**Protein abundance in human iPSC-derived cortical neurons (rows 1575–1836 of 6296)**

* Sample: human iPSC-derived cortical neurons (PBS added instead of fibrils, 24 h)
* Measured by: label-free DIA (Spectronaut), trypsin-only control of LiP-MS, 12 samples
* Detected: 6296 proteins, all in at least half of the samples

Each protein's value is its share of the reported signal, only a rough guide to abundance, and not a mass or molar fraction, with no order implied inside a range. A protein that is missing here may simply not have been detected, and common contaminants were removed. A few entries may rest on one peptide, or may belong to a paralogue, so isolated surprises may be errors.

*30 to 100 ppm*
AAAS (Aladin) [Q9NRG9]; ABRACL (Costars family protein ABRACL) [Q9P1F3]; ACACA (Acetyl-CoA carboxylase 1) [Q13085]; ACOX1 (Peroxisomal acyl-coenzyme A oxidase 1) [Q15067]; ACP2 (Lysosomal acid phosphatase) [P11117]; ACSS2 (Acetyl-coenzyme A synthetase, cytoplasmic) [Q9NR19]; AFG3L2 (Mitochondrial inner membrane m-AAA protease component AFG3L2) [Q9Y4W6]; AGK (Acylglycerol kinase, mitochondrial) [Q53H12]; AGPS (Alkyldihydroxyacetonephosphate synthase, peroxisomal) [O00116]; AGRN (Agrin) [O00468]; AK4 (Adenylate kinase 4, mitochondrial) [P27144]; AKAP12 (A-kinase anchor protein 12) [Q02952]; AP1B1 (AP-1 complex subunit beta-1) [Q10567]; ARL2 (ADP-ribosylation factor-like protein 2) [P36404]; ATP6V1G1 (V-type proton ATPase subunit G 1) [O75348]; ATP6V1G2 (V-type proton ATPase subunit G 2) [O95670]; BAG2 (BAG family molecular chaperone regulator 2) [O95816].
BCAS2 (Pre-mRNA-splicing factor SPF27) [O75934]; C2orf49 (Ashwin) [Q9BVC5]; CA2 (Carbonic anhydrase 2) [P00918]; CARS1 (Cysteine--tRNA ligase, cytoplasmic) [P49589]; CD276 (CD276 antigen) [Q5ZPR3]; CDC42BPB (Serine/threonine-protein kinase MRCK beta) [Q9Y5S2]; CDK11B (Cyclin-dependent kinase 11B) [P21127]; CELSR2 (Cadherin EGF LAG seven-pass G-type receptor 2) [Q9HCU4]; CETN2 (Centrin-2) [P41208]; CFL2 (Cofilin-2) [Q9Y281]; CHLSN (Protein cholesin) [Q9BRJ6]; CHMP5 (Charged multivesicular body protein 5) [Q9NZZ3]; CKM (Creatine kinase M-type) [P06732]; CLTB (Clathrin light chain B) [P09497]; CMAS (N-acylneuraminate cytidylyltransferase) [Q8NFW8]; CNPY3 (Protein canopy homolog 3) [Q9BT09]; CNTFR (Ciliary neurotrophic factor receptor subunit alpha) [P26992].
CNTN2 (Contactin-2) [Q02246]; COMT (Catechol O-methyltransferase) [P21964]; COPS5 (COP9 signalosome complex subunit 5) [Q92905]; COPS6 (COP9 signalosome complex subunit 6) [Q7L5N1]; COPS7B (COP9 signalosome complex subunit 7b) [Q9H9Q2]; COX6C (Cytochrome c oxidase subunit 6C) [P09669]; CRK (Adapter molecule crk) [P46108]; CTNNBL1 (Beta-catenin-like protein 1) [Q8WYA6]; CUL3 (Cullin-3) [Q13618]; CYP51A1 (Lanosterol 14-alpha demethylase) [Q16850]; DCAF7 (DDB1- and CUL4-associated factor 7) [P61962]; DCTN3 (Dynactin subunit 3) [O75935]; DCTN4 (Dynactin subunit 4) [Q9UJW0]; DCTPP1 (dCTP pyrophosphatase 1) [Q9H773]; DDX54 (ATP-dependent RNA helicase DDX54) [Q8TDD1]; DHRS7 (Dehydrogenase/reductase SDR family member 7) [Q9Y394]; DIABLO (Diablo IAP-binding mitochondrial protein) [Q9NR28].
DIDO1 (Death-inducer obliterator 1) [Q9BTC0]; DIS3 (Exosome complex exonuclease RRP44) [Q9Y2L1]; DNAJC9 (DnaJ homolog subfamily C member 9) [Q8WXX5]; DNM1L (Dynamin-1-like protein) [O00429]; DNPH1 (5-hydroxymethyl-dUMP N-hydrolase) [O43598]; DOCK7 (Dedicator of cytokinesis protein 7) [Q96N67]; DPP3 (Dipeptidyl peptidase 3) [Q9NY33]; EBP (3-beta-hydroxysteroid-Delta(8),Delta(7)-isomerase) [Q15125]; EIF2B1 (Translation initiation factor eIF2B subunit alpha) [Q14232]; EPB41L1 (Band 4.1-like protein 1) [Q9H4G0]; EPHA2 (Ephrin type-A receptor 2) [P29317]; EPHA7 (Ephrin type-A receptor 7) [Q15375]; EXOC5 (Exocyst complex component 5) [O00471]; EXOSC2 (Exosome complex component RRP4) [Q13868]; EXOSC4 (Exosome complex component RRP41) [Q9NPD3]; EXOSC8 (Exosome complex component RRP43) [Q96B26]; FAF1 (FAS-associated factor 1) [Q9UNN5].
FBXL6 (F-box/LRR-repeat protein 6) [Q8N531]; FLOT2 (Flotillin-2) [Q14254]; FOXK1 (Forkhead box protein K1) [P85037]; FTO (Alpha-ketoglutarate-dependent dioxygenase FTO) [Q9C0B1]; GALK1 (Galactokinase) [P51570]; GALNT2 (Polypeptide N-acetylgalactosaminyltransferase 2) [Q10471]; GCN1 (Stalled ribosome sensor GCN1) [Q92616]; GDAP1 (Ganglioside-induced differentiation-associated protein 1) [Q8TB36]; GLDC (Glycine dehydrogenase (decarboxylating), mitochondrial) [P23378]; GLYR1 (Cytokine-like nuclear factor N-PAC) [Q49A26]; GMPPB (Mannose-1-phosphate guanylyltransferase catalytic subunit beta) [Q9Y5P6]; GNG4 (Guanine nucleotide-binding protein G(I)/G(S)/G(O) subunit gamma-4) [P50150]; GNPDA1 (Glucosamine-6-phosphate deaminase 1) [P46926]; GPAA1 (GPI-anchor transamidase component GPAA1) [O43292]; GPC4 (Glypican-4) [O75487]; GPHN (Gephyrin) [Q9NQX3]; GRIPAP1 (GRIP1-associated protein 1) [Q4V328].
GSTM1 (Glutathione S-transferase Mu 1) [P09488]; GTPBP1 (GTP-binding protein 1) [O00178]; GYG1 (Glycogenin-1) [P46976]; H1-1 (Histone H1.1) [Q02539]; HACD2 (Very-long-chain (3R)-3-hydroxyacyl-CoA dehydratase 2) [Q6Y1H2]; HCFC2 (Host cell factor 2) [Q9Y5Z7]; HDHD5 (Haloacid dehalogenase-like hydrolase domain-containing 5) [Q9BXW7]; HEBP2 (Heme-binding protein 2) [Q9Y5Z4]; HGS (Hepatocyte growth factor-regulated tyrosine kinase substrate) [O14964]; HIBADH (3-hydroxyisobutyrate dehydrogenase, mitochondrial) [P31937]; HSPBP1 (Hsp70-binding protein 1) [Q9NZL4]; IDE (Insulin-degrading enzyme) [P14735]; IFT25 (Intraflagellar transport protein 25 homolog) [Q9Y547]; IQGAP1 (Ras GTPase-activating-like protein IQGAP1) [P46940]; IST1 (IST1 homolog) [P53990]; ITGB1 (Integrin beta-1) [P05556]; KIF1A (Kinesin-like protein KIF1A) [Q12756].
KIFBP (KIF-binding protein) [Q96EK5]; KIFC1 (Kinesin-like protein KIFC1) [Q9BW19]; KTN1 (Kinectin) [Q86UP2]; LAMTOR2 (Ragulator complex protein LAMTOR2) [Q9Y2Q5]; LDAH (Lipid droplet-associated hydrolase) [Q9H6V9]; LEMD2 (LEM domain-containing protein 2) [Q8NC56]; LGALS1 (Galectin-1) [P09382]; LONP1 (Lon protease homolog, mitochondrial) [P36776]; LRWD1 (Leucine-rich repeat and WD repeat-containing protein 1) [Q9UFC0]; LSAMP (Limbic system-associated membrane protein) [Q13449]; LYPLA2 (Acyl-protein thioesterase 2) [O95372]; LZTFL1 (Leucine zipper transcription factor-like protein 1) [Q9NQ48]; MAD2L1 (Mitotic spindle assembly checkpoint protein MAD2A) [Q13257]; MAP2K2 (Dual specificity mitogen-activated protein kinase kinase 2) [P36507]; MAP2K6 (Dual specificity mitogen-activated protein kinase kinase 6) [P52564]; MAP4K4 (Mitogen-activated protein kinase kinase kinase kinase 4) [O95819]; MAPKAP1 (Target of rapamycin complex 2 subunit MAPKAP1) [Q9BPZ7].
MECP2 (Methyl-CpG-binding protein 2) [P51608]; MED8 (Mediator of RNA polymerase II transcription subunit 8) [Q96G25]; MGST1 (Microsomal glutathione S-transferase 1) [P10620]; MIEN1 (Migration and invasion enhancer 1) [Q9BRT3]; MOB1A (MOB kinase activator 1A) [Q9H8S9]; MT-ATP6 (ATP synthase F(0) complex subunit a) [P00846]; MT-ATP8 (ATP synthase F(0) complex subunit 8) [P03928]; MTA1 (Metastasis-associated protein MTA1) [Q13330]; MTREX (Exosome RNA helicase MTR4) [P42285]; MXRA7 (Matrix-remodeling-associated protein 7) [P84157]; MYO6 (Unconventional myosin-VI) [Q9UM54]; NAMPT (Nicotinamide phosphoribosyltransferase) [P43490]; NAT10 (RNA cytidine acetyltransferase) [Q9H0A0]; NAXE (NAD(P)H-hydrate epimerase) [Q8NCW5]; NCBP2 (Nuclear cap-binding protein subunit 2) [P52298]; NDUFB9 (NADH dehydrogenase [ubiquinone] 1 beta subcomplex subunit 9) [Q9Y6M9]; NDUFV1 (NADH dehydrogenase [ubiquinone] flavoprotein 1, mitochondrial) [P49821].
NEDD4L (E3 ubiquitin-protein ligase NEDD4-like) [Q96PU5]; NEFL (Neurofilament light polypeptide) [P07196]; NHERF1 (Na(+)/H(+) exchange regulatory cofactor NHE-RF1) [O14745]; NIF3L1 (NIF3-like protein 1) [Q9GZT8]; NIT1 (Deaminated glutathione amidase) [Q86X76]; NPTN (Neuroplastin) [Q9Y639]; NR2F1 (COUP transcription factor 1) [P10589]; NRP2 (Neuropilin-2) [O60462]; NSUN2 (RNA cytosine C(5)-methyltransferase NSUN2) [Q08J23]; NUBP1 (Cytosolic Fe-S cluster assembly factor NUBP1) [P53384]; NUBP2 (Cytosolic Fe-S cluster assembly factor NUBP2) [Q9Y5Y2]; NUDT1 (Oxidized purine nucleoside triphosphate hydrolase) [P36639]; NUP107 (Nuclear pore complex protein Nup107) [P57740]; NUP133 (Nuclear pore complex protein Nup133) [Q8WUM0]; NUP205 (Nuclear pore complex protein Nup205) [Q92621]; NUP50 (Nuclear pore complex protein Nup50) [Q9UKX7]; NUP88 (Nuclear pore complex protein Nup88) [Q99567].
OGDH (2-oxoglutarate dehydrogenase complex component E1) [Q02218]; PACS1 (Phosphofurin acidic cluster sorting protein 1) [Q6VY07]; PALLD (Palladin) [Q8WX93]; PBDC1 (Protein PBDC1) [Q9BVG4]; PDLIM5 (PDZ and LIM domain protein 5) [Q96HC4]; PDXK (Pyridoxal kinase) [O00764]; PGAM5 (Serine/threonine-protein phosphatase PGAM5, mitochondrial) [Q96HS1]; PGP (Glycerol-3-phosphate phosphatase) [A6NDG6]; PHF6 (PHD finger protein 6) [Q8IWS0]; PHRF1 (PHD and RING finger domain-containing protein 1) [Q9P1Y6]; PHYHIPL (Phytanoyl-CoA hydroxylase-interacting protein-like) [Q96FC7]; PK; PLXNB2 (Plexin-B2) [O15031]; PMPCB (Mitochondrial-processing peptidase subunit beta) [O75439]; PNP (Purine nucleoside phosphorylase) [P00491]; POU3F3 (POU domain, class 3, transcription factor 3) [P20264]; PPA2 (Inorganic pyrophosphatase 2, mitochondrial) [Q9H2U2].
PPIG (Peptidyl-prolyl cis-trans isomerase G) [Q13427]; PPP2R2A (Serine/threonine-protein phosphatase 2A 55 kDa regulatory subunit B alpha isoform) [P63151]; PQBP1 (Polyglutamine-binding protein 1) [O60828]; PRCP (Lysosomal Pro-X carboxypeptidase) [P42785]; PRPF31 (U4/U6 small nuclear ribonucleoprotein Prp31) [Q8WWY3]; PSMD10 (26S proteasome non-ATPase regulatory subunit 10) [O75832]; PSMD5 (26S proteasome non-ATPase regulatory subunit 5) [Q16401]; PSME3 (Proteasome activator complex subunit 3) [P61289]; PSMG1 (Proteasome assembly chaperone 1) [O95456]; PSPH (Phosphoserine phosphatase) [P78330]; PTK7 (Inactive tyrosine-protein kinase 7) [Q13308]; PTPRS (Receptor-type tyrosine-protein phosphatase S) [Q13332]; QDPR (Dihydropteridine reductase) [P09417]; RAB13 (Ras-related protein Rab-13) [P51153]; RAB19 (Ras-related protein Rab-19) [A4D1S5]; RAB2B (Ras-related protein Rab-2B) [Q8WUD1]; RAE1 (mRNA export factor RAE1) [P78406].
RALB (Ras-related protein Ral-B) [P11234]; RAMAC (RNA guanine-N7 methyltransferase activating subunit) [Q9BTL3]; RAP1B (Ras-related protein Rap-1b) [P61224]; RBM12B (RNA-binding protein 12B) [Q8IXT5]; RBM22 (Pre-mRNA-splicing factor RBM22) [Q9NW64]; RBM25 (RNA-binding protein 25) [P49756]; RBM42 (RNA-binding protein 42) [Q9BTD8]; RERE (Arginine-glutamic acid dipeptide repeats protein) [Q9P2R6]; RFC2 (Replication factor C subunit 2) [P35250]; RFC4 (Replication factor C subunit 4) [P35249]; RHEB (GTP-binding protein Rheb) [Q15382]; RHPN2 (Rhophilin-2) [Q8IUC4]; RNMT (mRNA cap guanine-N(7) methyltransferase) [O43148]; RPRD1A (Regulation of nuclear pre-mRNA domain-containing protein 1A) [Q96P16]; RRP1 (Ribosomal RNA processing protein 1 homolog A) [P56182]; RSU1 (Ras suppressor protein 1) [Q15404]; SBDS (Ribosome maturation protein SBDS) [Q9Y3A5].
SCD (Stearoyl-CoA desaturase) [O00767]; SEC11A (Signal peptidase complex catalytic subunit SEC11A) [P67812]; SEC62 (Translocation protein SEC62) [Q99442]; SF3B4 (Splicing factor 3B subunit 4) [Q15427]; SF3B5 (Splicing factor 3B subunit 5) [Q9BWJ5]; SH3BP4 (SH3 domain-binding protein 4) [Q9P0V3]; SH3PXD2B (SH3 and PX domain-containing protein 2B) [A1X283]; SKIC8 (Superkiller complex protein 8) [Q9GZS3]; SLC25A22 (Mitochondrial glutamate carrier 1) [Q9H936]; SLTM (SAFB-like transcription modulator) [Q9NWH9]; SMARCAD1 (SWI/SNF-related matrix-associated actin-dependent regulator of chromatin subfamily A containing DEAD/H box 1) [Q9H4L7]; SMARCB1 (SWI/SNF-related matrix-associated actin-dependent regulator of chromatin subfamily B member 1) [Q12824]; SMC4 (Structural maintenance of chromosomes protein 4) [Q9NTJ3]; SNX6 (Sorting nexin-6) [Q9UNH7]; SOX2 (Transcription factor SOX-2) [P48431]; SPCS3 (Signal peptidase complex subunit 3) [P61009]; SREK1 (Splicing regulatory glutamine/lysine-rich protein 1) [Q8WXA9].
SRP54 (Signal recognition particle subunit SRP54) [P61011]; SRPRB (Signal recognition particle receptor subunit beta) [Q9Y5M8]; SRRM1 (Serine/arginine repetitive matrix protein 1) [Q8IYB3]; STAT1 (Signal transducer and activator of transcription 1-alpha/beta) [P42224]; STAU1 (Double-stranded RNA-binding protein Staufen homolog 1) [O95793]; STK39 (STE20/SPS1-related proline-alanine-rich protein kinase) [Q9UEW8]; SUGP2 (SURP and G-patch domain-containing protein 2) [Q8IX01]; TECTA (Alpha-tectorin) [O75443]; TERF2IP (Telomeric repeat-binding factor 2-interacting protein 1) [Q9NYB0]; TFCP2 (Alpha-globin transcription factor CP2) [Q12800]; THUMPD1 (THUMP domain-containing protein 1) [Q9NXG2]; THYN1 (Thymocyte nuclear protein 1) [Q9P016]; TIAL1 (Nucleolysin TIAR) [Q01085]; TIPRL (TIP41-like protein) [O75663]; TLN1 (Talin-1) [Q9Y490]; TMED4 (Transmembrane emp24 domain-containing protein 4) [Q7Z7H5]; TMEM205 (Transmembrane protein 205) [Q6UW68].
TMOD3 (Tropomodulin-3) [Q9NYL9]; TNPO3 (Transportin-3) [Q9Y5L0]; TOR1AIP1 (Torsin-1A-interacting protein 1) [Q5JTV8]; TP53I3 (Quinone oxidoreductase PIG3) [Q53FA7]; TPP2 (Tripeptidyl-peptidase 2) [P29144]; TTI1 (TELO2-interacting protein 1 homolog) [O43156]; TTLL12 (Tubulin--tyrosine ligase-like protein 12) [Q14166]; TXNRD1 (Thioredoxin reductase 1, cytoplasmic) [Q16881]; UBAP2L (Ubiquitin-associated protein 2-like) [Q14157]; UBFD1 (Ubiquitin domain-containing protein UBFD1) [O14562]; UBQLN4 (Ubiquilin-4) [Q9NRR5]; UQCRQ (Cytochrome b-c1 complex subunit 8) [O14949]; USP10 (Ubiquitin carboxyl-terminal hydrolase 10) [Q14694]; VAT1L (Synaptic vesicle membrane protein VAT-1 homolog-like) [Q9HCJ6]; VPS29 (Vacuolar protein sorting-associated protein 29) [Q9UBQ0]; WBP11 (WW domain-binding protein 11) [Q9Y2W2]; WDR18 (WD repeat-containing protein 18) [Q9BV38].
WDR5 (WD repeat-containing protein 5) [P61964]; WLS (Protein wntless homolog) [Q5T9L3]; XPO5 (Exportin-5) [Q9HAV4]; YTHDF3 (YTH domain-containing family protein 3) [Q7Z739]; YY1 (Transcriptional repressor protein YY1) [P25490]; ZNF638 (Zinc finger protein 638) [Q14966]; ZNF706 (Zinc finger protein 706) [Q9Y5V0].